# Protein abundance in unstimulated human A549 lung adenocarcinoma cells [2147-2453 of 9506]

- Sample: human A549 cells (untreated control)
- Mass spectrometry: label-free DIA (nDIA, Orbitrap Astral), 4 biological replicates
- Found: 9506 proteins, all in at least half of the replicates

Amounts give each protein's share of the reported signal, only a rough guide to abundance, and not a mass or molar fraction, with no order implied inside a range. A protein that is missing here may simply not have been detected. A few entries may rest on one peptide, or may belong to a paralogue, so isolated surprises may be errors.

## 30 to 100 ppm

| symbol | accession | name |
| --- | --- | --- |
| AASDHPPT | Q9NRN7 | L-aminoadipate-semialdehyde dehydrogenase-phosphopantetheinyl transferase |
| AATF | Q9NY61 | Protein AATF |
| ABHD12 | Q8N2K0 | Lysophosphatidylserine lipase ABHD12 |
| ABI2 | Q9NYB9 | Abl interactor 2 |
| ABR | Q12979 | Active breakpoint cluster region-related protein |
| ACBD3 | Q9H3P7 | Golgi resident protein GCP60 |
| ACTBL2 | Q562R1 | Beta-actin-like protein 2 |
| ADAM10 | O14672 | Disintegrin and metalloproteinase domain-containing protein 10 |
| ADPGK | Q9BRR6 | ADP-dependent glucokinase |
| ALG2 | Q9H553 | Alpha-1,3/1,6-mannosyltransferase ALG2 |
| ALG5 | Q9Y673 | Dolichyl-phosphate beta-glucosyltransferase |
| AMPD2 | Q01433 | AMP deaminase 2 |
| ANKRD20A12P | Q8NF67 | Putative ankyrin repeat domain-containing protein 20A12 pseudogene |
| AP2A2 | O94973 | AP-2 complex subunit alpha-2 |
| AQR | O60306 | RNA helicase aquarius |
| ARHGAP17 | Q68EM7 | Rho GTPase-activating protein 17 |
| ARMC10 | Q8N2F6 | Armadillo repeat-containing protein 10 |
| ARPIN | Q7Z6K5 | Arpin |
| ATG3 | Q9NT62 | Ubiquitin-like-conjugating enzyme ATG3 |
| ATP13A1 | Q9HD20 | Endoplasmic reticulum transmembrane helix translocase |
| ATP6V1C1 | P21283 | V-type proton ATPase subunit C 1 |
| BCAS2 | O75934 | Pre-mRNA-splicing factor SPF27 |
| BCS1L | Q9Y276 | Mitochondrial chaperone BCS1 |
| BTF3L4 | Q96K17 | Transcription factor BTF3 homolog 4 |
| CA12 | O43570 | Carbonic anhydrase 12 |
| CAMK4 | Q16566 | Calcium/calmodulin-dependent protein kinase type IV |
| CARM1 | Q86X55 | Histone-arginine methyltransferase CARM1 |
| CCS | O14618 | Copper chaperone for superoxide dismutase |
| CD109 | Q6YHK3 | CD109 antigen |
| CDC123 | O75794 | Translation initiation factor eIF2 assembly protein |
| CDC27 | P30260 | Cell division cycle protein 27 homolog |
| CDH1 | P12830 | Cadherin-1 |
| CDIPT | O14735 | CDP-diacylglycerol--inositol 3-phosphatidyltransferase |
| CELF1 | Q92879 | CUGBP Elav-like family member 1 |
| CEMIP2 | Q9UHN6 | Cell surface hyaluronidase CEMIP2 |
| CFAP20 | Q9Y6A4 | Cilia- and flagella-associated protein 20 |
| CFDP1 | Q9UEE9 | Craniofacial development protein 1 |
| CHAMP1 | Q96JM3 | Chromosome alignment-maintaining phosphoprotein 1 |
| CHERP | Q8IWX8 | Calcium homeostasis endoplasmic reticulum protein |
| CHMP1A | Q9HD42 | Charged multivesicular body protein 1a |
| CHMP5 | Q9NZZ3 | Charged multivesicular body protein 5 |
| CLPB | Q9H078 | Mitochondrial disaggregase |
| CLPP | Q16740 | ATP-dependent Clp protease proteolytic subunit, mitochondrial |
| CMC1 | Q7Z7K0 | COX assembly mitochondrial protein homolog |
| CMSS1 | Q9BQ75 | Protein CMSS1 |
| CNOT9 | Q92600 | CCR4-NOT transcription complex subunit 9 |
| COA3 | Q9Y2R0 | Cytochrome c oxidase assembly factor 3 homolog, mitochondrial |
| COPS7A | Q9UBW8 | COP9 signalosome complex subunit 7a |
| COX17 | Q14061 | Cytochrome c oxidase copper chaperone |
| CPSF1 | Q10570 | Cleavage and polyadenylation specificity factor subunit 1 |
| CSTF1 | Q05048 | Cleavage stimulation factor subunit 1 |
| CSTF3 | Q12996 | Cleavage stimulation factor subunit 3 |
| CUL1 | Q13616 | Cullin-1 |
| DCPS | Q96C86 | m7GpppX diphosphatase |
| DCTN4 | Q9UJW0 | Dynactin subunit 4 |
| DCXR | Q7Z4W1 | L-xylulose reductase |
| DDX52 | Q9Y2R4 | Probable ATP-dependent RNA helicase DDX52 |
| DDX54 | Q8TDD1 | ATP-dependent RNA helicase DDX54 |
| DDX56 | Q9NY93 | Probable ATP-dependent RNA helicase DDX56 |
| DFFA | O00273 | DNA fragmentation factor subunit alpha |
| DHFR | P00374 | Dihydrofolate reductase |
| DHX36 | Q9H2U1 | ATP-dependent DNA/RNA helicase DHX36 |
| DHX57 | Q6P158 | Putative ATP-dependent RNA helicase DHX57 |
| DIP2B | Q9P265 | Disco-interacting protein 2 homolog B |
| DNAAF5 | Q86Y56 | Dynein axonemal assembly factor 5 |
| DNAJC2 | Q99543 | DnaJ homolog subfamily C member 2 |
| DNTTIP2 | Q5QJE6 | Deoxynucleotidyltransferase terminal-interacting protein 2 |
| DPM3 | Q9P2X0 | Dolichol-phosphate mannosyltransferase subunit 3 |
| DRAP1 | Q14919 | Dr1-associated corepressor |
| DSP | P15924 | Desmoplakin |
| DYNLT1 | P63172 | Dynein light chain Tctex-type 1 |
| EBP | Q15125 | 3-beta-hydroxysteroid-Delta(8),Delta(7)-isomerase |
| EIF2B4 | Q9UI10 | Translation initiation factor eIF2B subunit delta |
| EIF2B5 | Q13144 | Translation initiation factor eIF2B subunit epsilon |
| ELP1 | O95163 | Elongator complex protein 1 |
| EPS15L1 | Q9UBC2 | Epidermal growth factor receptor substrate 15-like 1 |
| EXOSC10 | Q01780 | Exosome complex component 10 |
| EXOSC6 | Q5RKV6 | Exosome complex component MTR3 |
| EXOSC7 | Q15024 | Exosome complex component RRP42 |
| EXOSC9 | Q06265 | Exosome complex component RRP45 |
| FANCI | Q9NVI1 | Fanconi anemia group I protein |
| FAR1 | Q8WVX9 | Fatty acyl-CoA reductase 1 |
| FAT3 | Q8TDW7 | Protocadherin Fat 3 |
| FN1 | P02751 | Fibronectin |
| FNTA | P49354 | Protein farnesyltransferase/geranylgeranyltransferase type-1 subunit alpha |
| FOXK1 | P85037 | Forkhead box protein K1 |
| GADD45GIP1 | Q8TAE8 | Large ribosomal subunit protein mL64 |
| GINS2 | Q9Y248 | DNA replication complex GINS protein PSF2 |
| GIPC1 | O14908 | PDZ domain-containing protein GIPC1 |
| GLB1 | P16278 | Beta-galactosidase |
| GNA13 | Q14344 | Guanine nucleotide-binding protein subunit alpha-13 |
| GNAI2 | P04899 | Guanine nucleotide-binding protein G(i) subunit alpha-2 |
| GNL1 | P36915 | Guanine nucleotide-binding protein-like 1 |
| GNL2 | Q13823 | Nucleolar GTP-binding protein 2 |
| GOLT1B | Q9Y3E0 | Vesicle transport protein GOT1B |
| GOPC | Q9HD26 | Golgi-associated PDZ and coiled-coil motif-containing protein |
| GPAA1 | O43292 | GPI-anchor transamidase component GPAA1 |
| GPN1 | Q9HCN4 | GPN-loop GTPase 1 |
| GSDMD | P57764 | Gasdermin-D |
| GSN | P06396 | Gelsolin |
| GYS1 | P13807 | Glycogen [starch] synthase, muscle |
| HAT1 | O14929 | Histone acetyltransferase type B catalytic subunit |
| HDDC2 | Q7Z4H3 | 5'-deoxynucleotidase HDDC2 |
| HDHD5 | Q9BXW7 | Haloacid dehalogenase-like hydrolase domain-containing 5 |
| HEXIM1 | O94992 | Protein HEXIM1 |
| HIGD1A | Q9Y241 | HIG1 domain family member 1A, mitochondrial |
| HIKESHI | Q53FT3 | Protein Hikeshi |
| HTATSF1 | O43719 | 17S U2 SnRNP complex component HTATSF1 |
| HTT | P42858 | Huntingtin |
| HYPK | Q9NX55 | Huntingtin-interacting protein K |
| IFT25 | Q9Y547 | Intraflagellar transport protein 25 homolog |
| IGF2R | P11717 | Cation-independent mannose-6-phosphate receptor |
| IMPDH1 | P20839 | Inosine-5'-monophosphate dehydrogenase 1 |
| IMUP | Q9GZP8 | Immortalization up-regulated protein |
| IQGAP2 | Q13576 | Ras GTPase-activating-like protein IQGAP2 |
| IRF2BP2 | Q7Z5L9 | Interferon regulatory factor 2-binding protein 2 |
| ITGA6 | P23229 | Integrin alpha-6 |
| KDM1A | O60341 | Lysine-specific histone demethylase 1A |
| KDM2A | Q9Y2K7 | Lysine-specific demethylase 2A |
| KIF11 | P52732 | Kinesin-like protein KIF11 |
| KIF13B | Q9NQT8 | Kinesin-like protein KIF13B |
| KLC4 | Q9NSK0 | Kinesin light chain 4 |
| KPNA5 | O15131 | Importin subunit alpha-6 |
| KYAT3 | Q6YP21 | Kynurenine--oxoglutarate transaminase 3 |
| LIG1 | P18858 | DNA ligase 1 |
| LIMS1 | P48059 | LIM and senescent cell antigen-like-containing domain protein 1 |
| LIN7C | Q9NUP9 | Protein lin-7 homolog C |
| LMAN2L | Q9H0V9 | VIP36-like protein |
| LNPEP | Q9UIQ6 | Leucyl-cystinyl aminopeptidase |
| LPCAT3 | Q6P1A2 | Lysophospholipid acyltransferase 5 |
| LRPAP1 | P30533 | Alpha-2-macroglobulin receptor-associated protein |
| LSM4 | Q9Y4Z0 | U6 snRNA-associated Sm-like protein LSm4 |
| LTV1 | Q96GA3 | Protein LTV1 homolog |
| LXN | Q9BS40 | Latexin |
| LYPLAL1 | Q5VWZ2 | Lysophospholipase-like protein 1 |
| MACF1 | Q9UPN3 | Microtubule-actin cross-linking factor 1, isoforms 1/2/3/4/5 |
| MAGOH | P61326 | Protein mago nashi homolog |
| MAGT1 | Q9H0U3 | Dolichyl-diphosphooligosaccharide--protein glycosyltransferase subunit MAGT1 |
| MAN2C1 | Q9NTJ4 | Alpha-mannosidase 2C1 |
| MAP1LC3B2/MAP1LC3B | A6NCE7 | Microtubule-associated protein 1 light chain 3 beta 2 |
| MAP2K1 | Q02750 | Dual specificity mitogen-activated protein kinase kinase 1 |
| MAP3K20 | Q9NYL2 | Mitogen-activated protein kinase kinase kinase 20 |
| MAPK15 | Q8TD08 | Mitogen-activated protein kinase 15 |
| MCCC2 | Q9HCC0 | Methylcrotonoyl-CoA carboxylase beta chain, mitochondrial |
| MMP24OS | A0A0U1RRL7 | Protein MMP24OS |
| MMS19 | Q96T76 | MMS19 nucleotide excision repair protein homolog |
| MOV10 | Q9HCE1 | Helicase MOV-10 |
| MRPL10 | Q7Z7H8 | Large ribosomal subunit protein uL10m |
| MRPL16 | Q9NX20 | Large ribosomal subunit protein uL16m |
| MRPL18 | Q9H0U6 | Large ribosomal subunit protein uL18m |
| MRPL2 | Q5T653 | Large ribosomal subunit protein uL2m |
| MRPL41 | Q8IXM3 | Large ribosomal subunit protein mL41 |
| MRPS31 | Q92665 | Small ribosomal subunit protein mS31 |
| MTCH1 | Q9NZJ7 | Mitochondrial carrier homolog 1 |
| MTHFS | P49914 | 5-formyltetrahydrofolate cyclo-ligase |
| MYADM | Q96S97 | Myeloid-associated differentiation marker |
| MYEF2 | Q9P2K5 | Myelin expression factor 2 |
| NAPG | Q99747 | Gamma-soluble NSF attachment protein |
| NCK1 | P16333 | SH2/SH3 adapter protein NCK1 |
| NCLN | Q969V3 | BOS complex subunit NCLN |
| NDUFA3 | O95167 | NADH dehydrogenase [ubiquinone] 1 alpha subcomplex subunit 3 |
| NDUFS4 | O43181 | NADH dehydrogenase [ubiquinone] iron-sulfur protein 4, mitochondrial |
| NEDD4 | P46934 | E3 ubiquitin-protein ligase NEDD4 |
| NELFCD | Q8IXH7 | Negative elongation factor C/D |
| NENF | Q9UMX5 | Neudesin |
| NFS1 | Q9Y697 | Cysteine desulfurase |
| NHP2 | Q9NX24 | H/ACA ribonucleoprotein complex subunit 2 |
| NIFK | Q9BYG3 | MKI67 FHA domain-interacting nucleolar phosphoprotein |
| NOB1 | Q9ULX3 | RNA-binding protein NOB1 |
| NOC4L | Q9BVI4 | Nucleolar complex protein 4 homolog |
| NOP53 | Q9NZM5 | Ribosome biogenesis protein NOP53 |
| NPTN | Q9Y639 | Neuroplastin |
| NT5DC1 | Q5TFE4 | 5'-nucleotidase domain-containing protein 1 |
| NUCB2 | P80303 | Nucleobindin-2 |
| NUDT1 | P36639 | Oxidized purine nucleoside triphosphate hydrolase |
| NUP160 | Q12769 | Nuclear pore complex protein Nup160 |
| NUP188 | Q5SRE5 | Nucleoporin NUP188 |
| NUP35 | Q8NFH5 | Nucleoporin NUP35 |
| NUP50 | Q9UKX7 | Nuclear pore complex protein Nup50 |
| OGA | O60502 | Protein O-GlcNAcase |
| OGFR | Q9NZT2 | Opioid growth factor receptor |
| OPA1 | O60313 | Dynamin-like GTPase OPA1, mitochondrial |
| OSBPL9 | Q96SU4 | Oxysterol-binding protein-related protein 9 |
| OSGEP | Q9NPF4 | tRNA N6-adenosine threonylcarbamoyltransferase |
| PAPSS2 | O95340 | Bifunctional 3'-phosphoadenosine 5'-phosphosulfate synthase 2 |
| PARN | O95453 | Poly(A)-specific ribonuclease PARN |
| PCM1 | Q15154 | Pericentriolar material 1 protein |
| PDCD4 | Q53EL6 | Programmed cell death protein 4 |
| PDCL3 | Q9H2J4 | Phosducin-like protein 3 |
| PEA15 | Q15121 | Astrocytic phosphoprotein PEA-15 |
| PFDN4 | Q9NQP4 | Prefoldin subunit 4 |
| PFKFB4 | Q16877 | 6-phosphofructo-2-kinase/fructose-2,6-bisphosphatase 4 |
| PHF5A | Q7RTV0 | PHD finger-like domain-containing protein 5A |
| PICALM | Q13492 | Phosphatidylinositol-binding clathrin assembly protein |
| POFUT1 | Q9H488 | GDP-fucose protein O-fucosyltransferase 1 |
| POLE3 | Q9NRF9 | DNA polymerase epsilon subunit 3 |
| POLR1C | O15160 | DNA-directed RNA polymerases I and III subunit RPAC1 |
| POLR2A | P24928 | DNA-directed RNA polymerase II subunit RPB1 |
| POLR2G | P62487 | DNA-directed RNA polymerase II subunit RPB7 |
| PPAN | Q9NQ55 | Suppressor of SWI4 1 homolog |
| PPIE | Q9UNP9 | Peptidyl-prolyl cis-trans isomerase E |
| PPIL3 | Q9H2H8 | Peptidyl-prolyl cis-trans isomerase-like 3 |
| PPP2R5D | Q14738 | Serine/threonine-protein phosphatase 2A 56 kDa regulatory subunit delta isoform |
| PPP2R5E | Q16537 | Serine/threonine-protein phosphatase 2A 56 kDa regulatory subunit epsilon isoform |
| PPP3R1 | P63098 | Calcineurin subunit B type 1 |
| PPP4C | P60510 | Serine/threonine-protein phosphatase 4 catalytic subunit |
| PPP4R3A | Q6IN85 | Serine/threonine-protein phosphatase 4 regulatory subunit 3A |
| PPP6C | O00743 | Serine/threonine-protein phosphatase 6 catalytic subunit |
| PPP6R3 | Q5H9R7 | Serine/threonine-protein phosphatase 6 regulatory subunit 3 |
| PRIM1 | P49642 | DNA primase small subunit |
| PRKACA | P17612 | cAMP-dependent protein kinase catalytic subunit alpha |
| PRKACB | P22694 | cAMP-dependent protein kinase catalytic subunit beta |
| PRKRA | O75569 | Interferon-inducible double-stranded RNA-dependent protein kinase activator A |
| PRMT3 | O60678 | Protein arginine N-methyltransferase 3 |
| PSMD10 | O75832 | 26S proteasome non-ATPase regulatory subunit 10 |
| PTCD3 | Q96EY7 | Small ribosomal subunit protein mS39 |
| PTDSS1 | P48651 | Phosphatidylserine synthase 1 |
| PTER | Q96BW5 | N-acetyltaurine hydrolase |
| PUM3 | Q15397 | Pumilio homolog 3 |
| PURA | Q00577 | Transcriptional activator protein Pur-alpha |
| PYCR3 | Q53H96 | Pyrroline-5-carboxylate reductase 3 |
| PYM1 | Q9BRP8 | Partner of Y14 and mago |
| RAB3GAP2 | Q9H2M9 | Rab3 GTPase-activating protein non-catalytic subunit |
| RAB8A | P61006 | Ras-related protein Rab-8A |
| RAP1GDS1 | P52306 | Rap1 GTPase-GDP dissociation stimulator 1 |
| RAVER1 | Q8IY67 | Ribonucleoprotein PTB-binding 1 |
| RBM12 | Q9NTZ6 | RNA-binding protein 12 |
| RBM34 | P42696 | RNA-binding protein 34 |
| RBX1 | P62877 | E3 ubiquitin-protein ligase RBX1 |
| RFC1 | P35251 | Replication factor C subunit 1 |
| RHOG | P84095 | Rho-related GTP-binding protein RhoG |
| RIC8A | Q9NPQ8 | Chaperone Ric-8A |
| RNMT | O43148 | mRNA cap guanine-N(7) methyltransferase |
| RPAP3 | Q9H6T3 | RNA polymerase II-associated protein 3 |
| RPRD1A | Q96P16 | Regulation of nuclear pre-mRNA domain-containing protein 1A |
| RPRD1B | Q9NQG5 | Regulation of nuclear pre-mRNA domain-containing protein 1B |
| RPS6KB1 | P23443 | Ribosomal protein S6 kinase beta-1 |
| SART1 | O43290 | U4/U6.U5 tri-snRNP-associated protein 1 |
| SCAMP1 | O15126 | Secretory carrier-associated membrane protein 1 |
| SCAMP2 | O15127 | Secretory carrier-associated membrane protein 2 |
| SCARB2 | Q14108 | Lysosome membrane protein 2 |
| SCRN2 | Q96FV2 | Secernin-2 |
| SEH1L | Q96EE3 | Nucleoporin SEH1 |
| SELENBP1 | Q13228 | Methanethiol oxidase |
| SF3B6 | Q9Y3B4 | Splicing factor 3B subunit 6 |
| SH3GLB2 | Q9NR46 | Endophilin-B2 |
| SH3KBP1 | Q96B97 | SH3 domain-containing kinase-binding protein 1 |
| SHTN1 | A0MZ66 | Shootin-1 |
| SLC16A3 | O15427 | Monocarboxylate transporter 4 |
| SLC25A12 | O75746 | Electrogenic aspartate/glutamate antiporter SLC25A12, mitochondrial |
| SLK | Q9H2G2 | STE20-like serine/threonine-protein kinase |
| SMARCA1 | P28370 | SWI/SNF-related matrix-associated actin-dependent regulator of chromatin subfamily A member 1 |
| SMARCA4 | P51532 | SWI/SNF-related matrix-associated actin-dependent regulator of chromatin subfamily A member 4 |
| SMARCB1 | Q12824 | SWI/SNF-related matrix-associated actin-dependent regulator of chromatin subfamily B member 1 |
| SMCHD1 | A6NHR9 | Structural maintenance of chromosomes flexible hinge domain-containing protein 1 |
| SMIM20 | Q8N5G0 | Small integral membrane protein 20 |
| SMIM23 | A6NLE4 | Small integral membrane protein 23 |
| SMYD5 | Q6GMV2 | Protein-lysine N-trimethyltransferase SMYD5 |
| SNAP29 | O95721 | Synaptosomal-associated protein 29 |
| SRSF5 | Q13243 | Serine/arginine-rich splicing factor 5 |
| STAG2 | Q8N3U4 | Cohesin subunit SA-2 |
| SUPT4H1 | P63272 | Transcription elongation factor SPT4 |
| SUPT5H | O00267 | Transcription elongation factor SPT5 |
| TACC2 | O95359 | Transforming acidic coiled-coil-containing protein 2 |
| TATDN1 | Q6P1N9 | Deoxyribonuclease TATDN1 |
| TAX1BP3 | O14907 | Tax1-binding protein 3 |
| TBC1D15 | Q8TC07 | TBC1 domain family member 15 |
| TBL2 | Q9Y4P3 | Transducin beta-like protein 2 |
| THEM6 | Q8WUY1 | Protein THEM6 |
| THUMPD1 | Q9NXG2 | THUMP domain-containing protein 1 |
| THUMPD3 | Q9BV44 | tRNA (guanine(6)-N(2))-methyltransferase THUMP3 |
| TIMM9 | Q9Y5J7 | Mitochondrial import inner membrane translocase subunit Tim9 |
| TIPRL | O75663 | TIP41-like protein |
| TM4SF20 | Q53R12 | Transmembrane 4 L6 family member 20 |
| TM9SF4 | Q92544 | Transmembrane 9 superfamily member 4 |
| TMEM205 | Q6UW68 | Transmembrane protein 205 |
| TMEM263 | Q8WUH6 | Transmembrane protein 263 |
| TMEM70 | Q9BUB7 | Transmembrane protein 70, mitochondrial |
| TMTC3 | Q6ZXV5 | Protein O-mannosyl-transferase TMTC3 |
| TRIP12 | Q14669 | E3 ubiquitin-protein ligase TRIP12 |
| TRIP6 | Q15654 | Thyroid receptor-interacting protein 6 |
| TRNT1 | Q96Q11 | CCA tRNA nucleotidyltransferase 1, mitochondrial |
| TTC9C | Q8N5M4 | Tetratricopeptide repeat protein 9C |
| TXNRD2 | Q9NNW7 | Thioredoxin reductase 2, mitochondrial |
| TYMS | P04818 | Thymidylate synthase |
| UBE2V2 | Q15819 | Ubiquitin-conjugating enzyme E2 variant 2 |
| UCHL5 | Q9Y5K5 | Ubiquitin carboxyl-terminal hydrolase isozyme L5 |
| UQCC2 | Q9BRT2 | Ubiquinol-cytochrome c reductase complex assembly factor 2 |
| UTP11 | Q9Y3A2 | Probable U3 small nucleolar RNA-associated protein 11 |
| UTP20 | O75691 | Small subunit processome component 20 homolog |
| UTP3 | Q9NQZ2 | Something about silencing protein 10 |
| UTP4 | Q969X6 | U3 small nucleolar RNA-associated protein 4 homolog |
| UXT | Q9UBK9 | Protein UXT |
| VAMP7 | P51809 | Vesicle-associated membrane protein 7 |
| VPS26B | Q4G0F5 | Vacuolar protein sorting-associated protein 26B |
| WASH3P/WASH2P | C4AMC7 | Putative WAS protein family homolog 3 |
| WASL | O00401 | Actin nucleation-promoting factor WASL |
| WDR18 | Q9BV38 | WD repeat-containing protein 18 |
| WDR46 | O15213 | WD repeat-containing protein 46 |
| WDR74 | Q6RFH5 | WD repeat-containing protein 74 |
| XPOT | O43592 | Exportin-T |
| YIF1B | Q5BJH7 | Protein YIF1B |
| YME1L1 | Q96TA2 | ATP-dependent zinc metalloprotease YME1L1 |
| YTHDF3 | Q7Z739 | YTH domain-containing family protein 3 |
| ZC3H11A | O75152 | Zinc finger CCCH domain-containing protein 11A |
| ZC3H14 | Q6PJT7 | Zinc finger CCCH domain-containing protein 14 |
| ZNF638 | Q14966 | Zinc finger protein 638 |